Central carbon metabolites in mouse lung fibroblasts from the bleomycin arm (HILIC LC-MS, negative mode)

Lung fibroblasts from C57BL/6 mice were cultured under the bleomycin condition of a study on pulmonary fibrosis and extracted for a targeted panel of central carbon metabolites. Bleomycin is a DNA-damaging drug used to induce lung fibrosis in rodents, where fibroblasts become matrix-producing myofibroblasts. This panel covers glycolysis, the pentose phosphate pathway, the citric acid cycle and the nucleotide and redox cofactors measured in negative ion mode.

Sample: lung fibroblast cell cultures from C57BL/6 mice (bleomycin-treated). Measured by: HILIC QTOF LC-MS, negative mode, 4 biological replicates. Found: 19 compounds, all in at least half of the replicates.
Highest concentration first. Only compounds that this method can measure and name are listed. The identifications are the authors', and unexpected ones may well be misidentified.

1. Citric acid or Isocitric acid
2. ATP
3. Malic acid
4. Fructose 1,6-bisphosphate
5. AMP
6. ADP
7. Erythrose 4-phosphate
8. Hexose phosphate
9. NADPH
10. NAD+
11. 2-Phosphoglyceric acid or 3-Phosphoglyceric acid
12. Sedoheptulose 7-phosphate
13. Phosphoenolpyruvic acid
14. Pentose phosphate
15. 6-Phosphogluconic acid
16. NADH
17. NADP+
18. Acetyl-CoA
19. FAD

Citrate or isocitrate and ATP lead the panel, with malate and fructose 1,6-bisphosphate next. The reduced form of NADP exceeds the oxidized form while NAD+ exceeds NADH, the usual balance in cells that keep NADPH high for biosynthesis and antioxidant defence. AMP exceeding ADP can reflect ATP breakdown during extraction.